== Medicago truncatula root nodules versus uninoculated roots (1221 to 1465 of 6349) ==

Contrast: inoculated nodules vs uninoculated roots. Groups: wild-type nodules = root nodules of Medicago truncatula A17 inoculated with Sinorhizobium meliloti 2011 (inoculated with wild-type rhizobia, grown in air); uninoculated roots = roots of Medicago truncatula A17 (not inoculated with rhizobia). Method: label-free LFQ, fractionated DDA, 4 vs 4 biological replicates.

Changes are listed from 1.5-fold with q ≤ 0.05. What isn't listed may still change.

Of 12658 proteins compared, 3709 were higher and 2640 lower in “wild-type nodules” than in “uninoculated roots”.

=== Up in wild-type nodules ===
id	protein name	organism	factor	same direction in
ID:35968388	hypothetical protein,ATP binding protein	Sinorhizobium meliloti	140-fold	4/4
kdtA	Putative 3-deoxy-D-manno-octulosonic-acid transferase	Sinorhizobium meliloti	140-fold	4/4
rplL	putative 50S ribosomal protein L7/L12 (L8)	Sinorhizobium meliloti	140-fold	4/4
prfA	putative peptide chain release factor 1 (RF-1) protein	Sinorhizobium meliloti	140-fold	4/4
ssb	putative single-strand binding protein	Sinorhizobium meliloti	140-fold	4/4
gst7	Putative glutathione S-transferase	Sinorhizobium meliloti	130-fold	4/4
A0A072UXM4	Asparagine synthetase [glutamine-hydrolyzing]	Medicago truncatula	130-fold	4/4
fabA	putative 3-hydroxydecanoyl-acyl-carrier-protein dehydratase	Sinorhizobium meliloti	130-fold	4/4
A0A072V0Q9	Subtilisin-like serine protease	Medicago truncatula	130-fold	4/4
A0A072VP06	Leghemoglobin Lb120-1	Medicago truncatula	130-fold	4/4
ID:35966989	Aminotransferase	Sinorhizobium meliloti	130-fold	4/4
25480551	Nodule-specific Glycine Rich Peptide	Medicago truncatula	130-fold	4/4
ntrC	Nitrogen assimilation regulatory protein	Sinorhizobium meliloti	130-fold	4/4
ilvD2	putative dihydroxy-acid dehydratase	Sinorhizobium meliloti	130-fold	4/4
ID:35966608	Putative heat shock protein	Sinorhizobium meliloti	130-fold	4/4
ID:35966477	hypothetical protein	Sinorhizobium meliloti	130-fold	4/4
prfC	putative peptide chain release factor RF-3 protein	Sinorhizobium meliloti	130-fold	4/4
ID:35966752	hypothetical protein	Sinorhizobium meliloti	120-fold	4/4
11413743	Putative sterol 3-beta-glucosyltransferase	Medicago truncatula	120-fold	4/4
dak	Putative dihydroxyacetone (glycerone) kinase	Sinorhizobium meliloti	120-fold	4/4
ID:35965507	Putative multidrug efflux system	Sinorhizobium meliloti	120-fold	4/4
dnaK	Heat shock protein 70 (HSP70) chaperone	Sinorhizobium meliloti	120-fold	4/4
gph2	Putative phosphoglycolate phosphatase	Sinorhizobium meliloti	120-fold	4/4
alaS	Alanyl-tRNA ligase	Sinorhizobium meliloti	110-fold	4/4
serA	Putative D-3-phosphoglycerate dehydrogenase	Sinorhizobium meliloti	110-fold	4/4
fixP1	FixP1 di-heme c-type cytochrome	Sinorhizobium meliloti	110-fold	4/4
kdsB	putative 3-deoxy-manno-octulosonate cytidylyltransferase (CMP-KDO synthetase)	Sinorhizobium meliloti	110-fold	4/4
apt	putative adenine phosphoribosyltransferase	Sinorhizobium meliloti	110-fold	4/4
ID:35967474	Hypothetical protein signal peptide transmembrane	Sinorhizobium meliloti	110-fold	4/4
ID:35967188	hypothetical protein	Sinorhizobium meliloti	110-fold	4/4
ID:35965864	Putative oxidoreductase	Sinorhizobium meliloti	110-fold	4/4
aapJ	putative general L-amino acid-binding periplasmic ABC transporter	Sinorhizobium meliloti	110-fold	4/4
ID:35965466	ABC transporter,ATP-binding and permease components	Sinorhizobium meliloti	110-fold	4/4
ptsP	putative phosphoenolpyruvate phosphotransferase PtsP (enzyme I-NTR)	Sinorhizobium meliloti	110-fold	4/4
ID:35967620	hypothetical protein	Sinorhizobium meliloti	110-fold	4/4
psd	putative phosphatidylserine decarboxylase	Sinorhizobium meliloti	110-fold	4/4
rpsO	putative 30S ribosomal protein S15	Sinorhizobium meliloti	110-fold	4/4
hisD1	putative histidinol dehydrogenase	Sinorhizobium meliloti	100-fold	4/4
ID:35966480	Putative DSBA oxidoreductase	Sinorhizobium meliloti	100-fold	4/4
lpsL	UDP-glucuronate 5-epimerase	Sinorhizobium meliloti	100-fold	4/4
actR	Two component response regulator,essential for acid-tolerance	Sinorhizobium meliloti	100-fold	4/4
tolC	Putative outer membrane secretion protein	Sinorhizobium meliloti	100-fold	4/4
prs	putative ribose-phosphate pyrophosphokinase	Sinorhizobium meliloti	100-fold	4/4
sseA	Putative 3-mercaptopyruvate sulfurtransferase	Sinorhizobium meliloti	100-fold	4/4
hppA	Putative pyrophosphate-energized proton pump	Sinorhizobium meliloti	100-fold	4/4
fabH	putative 3-oxoacyl-acyl-carrier-protein synthase III	Sinorhizobium meliloti	95-fold	4/4
MTR_4g120950	Nodulin-13	Medicago truncatula	93-fold	4/4
dppF1	Oligopeptide ABC transporter,ATP-binding component	Sinorhizobium meliloti	92-fold	4/4
gpt	putative xanthine-guanine phosphoribosyltransferase	Sinorhizobium meliloti	91-fold	4/4
rsmC	putative ribosomal RNA small subunit methyltransferase C	Sinorhizobium meliloti	89-fold	4/4
11432966	Purple acid phosphatase	Medicago truncatula	89-fold	4/4
11417855	Glycoside hydrolase family 81 protein	Medicago truncatula	86-fold	4/4
ID:35937306	hypothetical protein	Sinorhizobium meliloti	85-fold	4/4
ID:35966469	putative processing protease	Sinorhizobium meliloti	83-fold	4/4
cysS	putative cysteinyl-tRNA synthetase	Sinorhizobium meliloti	82-fold	4/4
ID:35935245	Putative transcriptional regulator	Sinorhizobium meliloti	82-fold	4/4
25481844	Casein kinase	Medicago truncatula	82-fold	4/4
tufB	putative elongation factor TU protein	Sinorhizobium meliloti	81-fold	4/4
betA	Choline dehydrogenase CHD oxidoreductase flavoprotein FAD membrane	Sinorhizobium meliloti	81-fold	4/4
serS	putative seryl-tRNA synthetase (serine--tRNA ligase)	Sinorhizobium meliloti	80-fold	4/4
ID:35965681	putative signal peptide protein	Sinorhizobium meliloti	80-fold	4/4
aglE	Alpha-glucosides ABC transporter,periplasmic substrate-binding component	Sinorhizobium meliloti	79-fold	4/4
glyQ	putative glycyl-tRNA synthetase alpha chain	Sinorhizobium meliloti	78-fold	4/4
trmFO	Methylenetetrahydrofolate--tRNA-(uracil-5-)- methyltransferase	Sinorhizobium meliloti	78-fold	4/4
gyaR	putative glyoxylate reductase	Sinorhizobium meliloti	77-fold	4/4
panB	putative 3-methyl-2-oxobutanoate hydroxymethyltransferase	Sinorhizobium meliloti	74-fold	4/4
gloA	putative lactoylglutathione lyase methylglyoxalase	Sinorhizobium meliloti	73-fold	4/4
atpA	putative ATP synthase subunit alpha	Sinorhizobium meliloti	72-fold	4/4
pncB	Putative nicotinate phosphoribosyltransferase	Sinorhizobium meliloti	72-fold	4/4
A0A072UIZ9	ABC transporter-like family-protein	Medicago truncatula	71-fold	4/4
ID:35968544	Putative spermidine/putrescine-binding periplasmic ABC transporter	Sinorhizobium meliloti	69-fold	4/4
ftsH	putative metalloprotease transmembrane protein	Sinorhizobium meliloti	68-fold	4/4
ID:35966720	putative ABC transporter ATP-binding transmembrane protein	Sinorhizobium meliloti	67-fold	4/4
ID:35967773	Putative ATP-binding ABC transporter	Sinorhizobium meliloti	67-fold	4/4
25497889	2-isopropylmalate synthase	Medicago truncatula	66-fold	4/4
glnII	Glutamate-ammonia ligase	Sinorhizobium meliloti	65-fold	4/4
hisC1	Putative histidinol-phosphate aminotransferase	Sinorhizobium meliloti	64-fold	4/4
ID:35967220	hypothetical protein	Sinorhizobium meliloti	64-fold	4/4
ID:35968081	hypothetical protein	Sinorhizobium meliloti	64-fold	4/4
cysE	putative serine acetyltransferase	Sinorhizobium meliloti	63-fold	4/4
25489929	GASA/GAST/Snakin	Medicago truncatula	62-fold	4/4
aatA	Aspartate aminotransferase A (transaminase)	Sinorhizobium meliloti	62-fold	4/4

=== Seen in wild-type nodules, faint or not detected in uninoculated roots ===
id	name	matched species	replicates detected
pip1	Putative proline iminopeptidase	Sinorhizobium meliloti	4/4
ID:35973118	Transcription regulator GntR family	Sinorhizobium meliloti	4/4
A0A072VCR6	Embryo-specific protein	Medicago truncatula	4/4
ID:35968702	Putative acetyltransferase	Sinorhizobium meliloti	4/4
rctA	Putative transcription regulator of the conjugative ability of the symbiotic plasmid	Sinorhizobium meliloti	4/4
ID:35965604	D-isomer specific 2-hydroxyacid dehydrogenase family protein	Sinorhizobium meliloti	4/4
11424022	Nodule-specific Glycine Rich Peptide	Medicago truncatula	4/4
MTR_5g063580	Nodule Cysteine-Rich (NCR) secreted peptide	Medicago truncatula	4/4
mscL	putative large-conductance mechanosensitive channel transmembrane protein	Sinorhizobium meliloti	4/4
lolD	putative lipoprotein-releasing system ATP-binding protein	Sinorhizobium meliloti	4/4
thiO	Putative thiamine biosynthesis oxidoreductase	Sinorhizobium meliloti	4/4
lldD1	Putative L-lactate dehydrogenase (cytochrome) protein	Sinorhizobium meliloti	4/4
ID:35967273	hypothetical protein	Sinorhizobium meliloti	4/4
25487005	Pathogenesis-related thaumatin family protein	Medicago truncatula	4/4
ID:35967632	MFS-type transport protein	Sinorhizobium meliloti	4/4
pyrB	putative aspartate carbamoyltransferase catalytic chain	Sinorhizobium meliloti	4/4
ID:35967420	hypothetical protein	Sinorhizobium meliloti	4/4
nifS	Putative cysteine desulfurase	Sinorhizobium meliloti	4/4
ID:35969215	Putative glycerol-3-phosphate and glycerol ABC transporter,ATP-binding component	Sinorhizobium meliloti	4/4
repA1	putative replication protein A	Sinorhizobium meliloti	4/4
MTR_1g055035	Nodule Cysteine-Rich (NCR) secreted peptide	Medicago truncatula	4/4
ID:35917884	monooxygenase	Sinorhizobium meliloti	4/4
ID:35965704	Putative tetrapyrrole methylase	Sinorhizobium meliloti	4/4
ID:35967219	Hypothetical protein	Sinorhizobium meliloti	4/4
ID:35936691	HAD-superfamily hydrolase	Sinorhizobium meliloti	4/4
ID:35916429	hypothetical protein	Sinorhizobium meliloti	4/4
mraY	putative phospho-N-acetylmuramoyl-pentapeptide transferase	Sinorhizobium meliloti	4/4
pth	putative peptidyl-tRNA hydrolase	Sinorhizobium meliloti	4/4
ID:35935863	ABC transporter,ATP-binding and permease components	Sinorhizobium meliloti	4/4
ID:35968829	hypothetical protein	Sinorhizobium meliloti	4/4
ID:35968903	hypothetical protein,signal peptide	Sinorhizobium meliloti	4/4
ruvB	putative holliday junction DNA helicase	Sinorhizobium meliloti	4/4
pheAa	Putative chorismate mutase	Sinorhizobium meliloti	4/4
aroE2	Putative shikimate 5-dehydrogenase	Sinorhizobium meliloti	4/4
ID:35917593	Hypothetical protein	Sinorhizobium meliloti	4/4
ID:35967758	putative transmembrane protein	Sinorhizobium meliloti	4/4
ID:35967633	Inositol monophosphatase family protein	Sinorhizobium meliloti	4/4
ID:35966799	putative signal peptide protein	Sinorhizobium meliloti	4/4
kdgK	Putative 2-dehydro-3-deoxygluconokinase	Sinorhizobium meliloti	4/4
rppH	Putative RNA pyrophosphohydrolase	Sinorhizobium meliloti	4/4
puuB	Putative gamma-glutamylputrescine oxidoreductase	Sinorhizobium meliloti	4/4
rkpG	Putative acyltransferase	Sinorhizobium meliloti	4/4
ID:35968538	Oxidoreductase	Sinorhizobium meliloti	4/4
25496603	Plant/F12B17-70 protein	Medicago truncatula	4/4
ID:35966887	hypothetical protein	Sinorhizobium meliloti	4/4
11443881	Nodule Cysteine-Rich (NCR) secreted peptide	Medicago truncatula	4/4
thyA	putative thymidylate synthase	Sinorhizobium meliloti	4/4
ID:35966324	Hypothetical protein	Sinorhizobium meliloti	4/4
ID:35918665	Hypothetical protein	Sinorhizobium meliloti	4/4
ID:35966073	hypothetical protein	Sinorhizobium meliloti	4/4
prsE	Type I secretion membrane fusion protein,HlyD family,necessary for low-molecular-weight succinoglycan biosynthesis	Sinorhizobium meliloti	4/4
ID:35934700	Putative transcriptional regulator	Sinorhizobium meliloti	4/4
folA	putative dihydrofolate reductase	Sinorhizobium meliloti	4/4
ID:35966005	Putative periplasmic binding ABC transporter	Sinorhizobium meliloti	4/4
ID:35968357	Two-component response regulator	Sinorhizobium meliloti	4/4
ID:35966777	hypothetical protein	Sinorhizobium meliloti	4/4
11412798	Transmembrane protein, putative	Medicago truncatula	4/4
ID:35969005	Hypothetical protein	Sinorhizobium meliloti	4/4
ID:35967130	hypothetical protein	Sinorhizobium meliloti	4/4
xthA2	Putative exodeoxyribonuclease III	Sinorhizobium meliloti	4/4
ID:35921409	hypothetical protein,HicB family	Sinorhizobium meliloti	4/4
phoT	Phosphate uptake ABC transporter permease	Sinorhizobium meliloti	4/4
livM	ABC-type branched-chain amino acid transport system,permease component	Sinorhizobium meliloti	4/4
ID:35966825	hypothetical protein	Sinorhizobium meliloti	4/4
lexA	Putative LexA repressor transcription regulator	Sinorhizobium meliloti	4/4
iolA	Methylmalonate-semialdehyde dehydrogenase	Sinorhizobium meliloti	4/4
ID:35966907	Transcription regulator MarR family	Sinorhizobium meliloti	4/4
ID:35917560	Hypothetical protein	Sinorhizobium meliloti	4/4
xseA	Putative exodeoxyribonuclease 7 large subunit	Sinorhizobium meliloti	4/4
ID:35966774	putative signal peptide protein	Sinorhizobium meliloti	4/4
ID:35934556	Hypothetical protein	Sinorhizobium meliloti	4/4
MTR_6g466410	Nodule Cysteine-Rich (NCR) secreted peptide	Medicago truncatula	4/4
ID:35919487	hypothetical protein	Sinorhizobium meliloti	4/4
ID:35968045	hypothetical protein	Sinorhizobium meliloti	4/4
purN	putative phosphoribosylglycinamide formyltransferase gart protein	Sinorhizobium meliloti	4/4
ID:35973339	Putative amino acid-binding periplasmic (signal peptide) ABC transporter	Sinorhizobium meliloti	4/4
hemE	putative uroporphyrinogen decarboxylase	Sinorhizobium meliloti	4/4
pdxJ	putative pyridoxal phosphate biosynthetic protein	Sinorhizobium meliloti	4/4
cspA7	CspA7 cold shock protein	Sinorhizobium meliloti	4/4
phnA	putative alkylphosphonate uptake protein	Sinorhizobium meliloti	4/4
lpsC	Lipopolysaccharide core biosynthesis glycosyl transferase	Sinorhizobium meliloti	4/4

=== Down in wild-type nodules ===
gene or accession	protein name	factor	same direction in
25502634	Putative NAD(P)H dehydrogenase (Quinone)	4.4-fold	2/2
11410615	NAD(P)H:quinone oxidoreductase, type IV protein	4.4-fold	3/3
MTR_7g025130	Cysteine/histidine-rich C1 domain protein	4.4-fold	4/4
G7JJV9	Fructose-bisphosphate aldolase	4.4-fold	4/4
11429910	D-mannose-binding lectin protein, putative	4.3-fold	4/4
11418288	Flowering-promoting factor-like protein	4.3-fold	4/4
A0A072V0U8	Glycolipid transfer protein (GLTP) family protein	4.3-fold	4/4
G7IFT4	LRR receptor-like kinase	4.3-fold	4/4
11442328	Putative Red chlorophyll catabolite reductase	4.3-fold	4/4
25487208	Pmr5/Cas1p GDSL/SGNH-like acyl-esterase family protein	4.3-fold	4/4
11422342	CASP-like protein	4.3-fold	3/3
11441719	Peroxiredoxin	4.3-fold	4/4
25487043	Glutathione S-transferase, amino-terminal domain protein	4.3-fold	3/3
MTR_3g099120	Non-specific phospholipase C4	4.3-fold	4/4
A0A072TVC4	Pirin-like plant protein	4.3-fold	4/4
25494497	Chalcone and stilbene synthase family protein	4.3-fold	4/4
11407977	Xyloglucan endotransglucosylase/hydrolase	4.3-fold	4/4
11415103	Gibberellin receptor GID1, putative	4.3-fold	4/4
A0A072USZ7	Endo-1,3-1,4-beta-D-glucanase-like protein	4.3-fold	4/4
G7KEY2	Phosphopantetheine adenylyltransferase	4.3-fold	4/4
11428474	Peroxidase	4.3-fold	4/4
A0A072U125	LRR receptor-like kinase, putative	4.3-fold	4/4
25498637	Glutathione S-transferase, amino-terminal domain protein	4.3-fold	4/4
11440387	Nodulin-like protein	4.3-fold	4/4
25482660	Gibberellin 2-beta-dioxygenase	4.3-fold	4/4
11431544	Cytochrome b561 and DOMON domain-containing protein	4.3-fold	2/2
25486575	Sucrose synthase	4.3-fold	4/4
11431941	Glycosyltransferase	4.3-fold	4/4
11406450	Fasciclin-like arabinogalactan protein	4.2-fold	4/4
25482222	Multi-copper oxidase-like protein	4.2-fold	4/4
11409904	Patatin	4.2-fold	4/4
25480086	Glycoside hydrolase family 18 protein	4.2-fold	4/4
11436946	Putative cellular retinaldehyde binding/alpha-tocopherol transport, CRAL/TRIO	4.2-fold	4/4
11427516	Calcium-dependent lipid-binding (CaLB domain) family protein	4.2-fold	4/4
G7IVK6	Phenylcoumaran benzylic ether reductase-like protein	4.2-fold	4/4
Glb1-2	Anaerobic nitrite reductase Glb1-2	4.2-fold	2/2
25482767	Caffeic acid O-methyltransferase	4.2-fold	4/4
11421614	Late embryogenesis abundant protein	4.2-fold	4/4
11444739	12-oxophytodienoate reductase-like protein	4.2-fold	4/4
G7KW49	Esterase/lipase/thioesterase family protein	4.2-fold	4/4
11443840	Polygalacturonase-inhibiting protein, putative	4.2-fold	4/4
G7L5Y6	Putative RAB6-interacting golgin	4.2-fold	4/4
G7KWI8	Putative minus-end-directed kinesin ATPase	4.2-fold	4/4
11420531	M20 peptidase acetylornithine deacetylase	4.1-fold	4/4
G7JTG2	1-O-acylglucose:anthocyanin acyltransferase	4.1-fold	4/4
25500720	Putative Rhodanese-like domain-containing protein	4.1-fold	4/4
11405458	Serine hydroxymethyltransferase	4.1-fold	4/4
11430756	Putative Gnk2-like domain-containing protein	4.1-fold	4/4
25493724	Lectin receptor kinase	4.1-fold	4/4
11441906	DUF642 family protein	4.1-fold	4/4
MTR_6g090605	Carbohydrate-binding protein of the ER protein	4.1-fold	4/4
11438753	Plant intracellular ras-group-related LRR protein	4.1-fold	4/4
11437801	Polygalacturonase inhibitor protein	4.1-fold	3/3
11405627	Ammonium transporter	4.1-fold	4/4
25494404	Non-specific lipid-transfer protein	4.1-fold	2/2
11440804	LRR receptor-like kinase	4.1-fold	4/4
SEO-F1	Putative sieve element occlusion	4-fold	4/4
11445960	Lecithin:cholesterol acyltransferase	4-fold	4/4
11417476	Glucan endo-1,3-beta-glucosidase	4-fold	4/4
A2Q570	Beta-galactosidase	4-fold	4/4
G7IQG4	Fungal proteinase A, aspartic proteinase superfamily protein	4-fold	4/4
25499834	Allene oxide cyclase	4-fold	4/4
11411326	Cytochrome P450 family monooxygenase	4-fold	4/4
11416646	MBOAT (Membrane bound O-acyl transferase) family protein, putative	4-fold	3/3
A0A072TKY1	Vacuolar iron transporter-like protein	4-fold	4/4
25486073	Putative serine incorporator/TMS membrane protein	4-fold	4/4
11410825	Glycosyltransferase	4-fold	4/4
11418154	D-glycerate dehydrogenase/hydroxypyruvate reductase	4-fold	4/4
11414355	Cytochrome P450 family ferulate hydroxylase	4-fold	2/2
11409527	Benzyl alcohol O-benzoyltransferase	4-fold	4/4
25502754	LRR receptor-like kinase	4-fold	4/4
G7K4K9	Cytochrome P450 family 72 protein	4-fold	4/4
25495351	Malonyl-CoA:isoflavone 7-O-glucoside malonyltransferase	4-fold	4/4
G7IP18	Putative nucleophile aminohydrolase	4-fold	4/4
11405498	Glutathione S-transferase, amino-terminal domain protein	4-fold	4/4
25494126	Carboxypeptidase	4-fold	4/4
G7JR12	ABC transporter B family protein	4-fold	4/4
GBP1	Beta-glucan-binding protein 1	3.9-fold	4/4
G7L6V5	Putative salicylate carboxymethyltransferase	3.9-fold	4/4
25486096	Extracellular dermal glycoprotein	3.9-fold	3/3
25489328	L-type lectin-domain receptor kinase IV.2-like protein	3.9-fold	2/2
11413122	Aldose 1-epimerase	3.9-fold	4/4